Title: Arabidopsis thaliana At5g08300, Succinate--CoA ligase [ADP-forming] subunit alpha-1, mitochondrial

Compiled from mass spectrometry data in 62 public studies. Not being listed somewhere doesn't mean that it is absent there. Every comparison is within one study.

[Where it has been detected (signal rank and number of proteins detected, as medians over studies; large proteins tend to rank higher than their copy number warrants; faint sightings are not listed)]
- cell suspension culture; no. 97 of 4800 (1 study)
- cultured cells; no. 260 of 3500 (3 studies, 200 to 890)
- seed; no. 600 of 4600 (2 studies, 440 to 750)
- leaf epidermis (Arabidopsis thaliana with Fusarium graminearum); no. 560 of 3600 (1 study)
- whole plant; no. 690 of 4600 (5 studies, 610 to 2600)
- leaf epidermis; no. 620 of 3700 (1 study)
- embryo; no. 450 of 1900 (1 study)
- root; no. 800 of 5700 (6 studies, 140 to 3300)
- mature pollen; no. 690 of 3700 (1 study)
- seedling; no. 880 of 3900 (18 studies, middle half 730 to 1300)
- leaf; no. 790 of 2600 (13 studies, middle half 600 to 910)
- shoot; no. 1100 of 4400 (5 studies, 690 to 2400)
- rosette; no. 1200 of 3100 (4 studies, 260 to 2900)
- seedling (Arabidopsis thaliana with Actinacidiphila bryophytorum); no. 1300 of 2400 (1 study)
- seedling (Arabidopsis thaliana with Actinacidiphila cocklensis); no. 1300 of 2400 (1 study)

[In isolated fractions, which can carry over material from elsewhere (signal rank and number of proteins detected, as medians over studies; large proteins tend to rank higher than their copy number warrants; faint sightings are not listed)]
- cell suspension culture, soluble fraction; no. 71 of 6000 (1 study)
- hypocotyl, cytosol; no. 130 of 2900 (1 study)
- pollen, mitochondria; no. 190 of 880 (1 study)
- cotyledon, soluble fraction; no. 340 of 1800 (1 study)
- leaf, thylakoid membranes; no. 300 of 1100 (1 study)

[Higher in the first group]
- 6-day-old Arabidopsis thaliana Col-0 seedlings | lincomycin vs untreated, in Col-0 | 2.7-fold (n=3)
- 6-day-old Arabidopsis thaliana gun1-102 mutant seedlings | lincomycin vs untreated, in gun1-102 mutant | 3.1-fold (n=3)
- Arabidopsis thaliana Col-0 plants | carbon starvation vs control with carbon | 1.6-fold (n=4)
- Arabidopsis thaliana Col-0 plants | nitrogen starvation vs control with nitrogen | 1.8-fold (n=4)
- Arabidopsis thaliana plants | carbon starvation vs control with carbon, in atg5 knockout | 1.5-fold (n=4)
- Arabidopsis thaliana plants | nitrogen starvation vs control with nitrogen, in atg5 knockout | 1.6-fold (n=4); this study has 3 more such comparisons

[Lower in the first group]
- leaves of hydroponically grown Arabidopsis thaliana plants carrying dexamethasone-inducible Agrobacterium ipt (DEX:IPT) | cold (5 °C, 7 days) in the dark vs 20 °C at standard light, both with dexamethasone | 1.7-fold

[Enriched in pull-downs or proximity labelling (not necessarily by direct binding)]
- mitochondria from flower buds of Arabidopsis thaliana expressing the IMTACT construct | IMTACT affinity-purified vs crude mitochondrial fraction, flower buds | 2.1-fold (n=4)
- streptavidin pull-downs of mitochondria from Arabidopsis thaliana root cell cultures | MTF BirA mitochondrial pull-down vs wild-type control pull-down | 3.4-fold (n=3)
- mRACE affinity purifications from Arabidopsis thaliana root cultures | mRACE pull-down of MTF-labelled mitochondria vs wild-type negative control, root cultures | 3.2-fold (n=3)
- mRACE affinity purifications from seedlings of Arabidopsis thaliana | mRACE pull-down of MTF-labelled mitochondria vs wild-type negative control, seedlings | 4.3-fold (n=4)
- streptavidin pull-downs of biotinylated proteins from Arabidopsis thaliana seedlings | Turbo-FMT pull-down vs Turbo-YFP pull-down | quantified only in Turbo-FMT (n=2)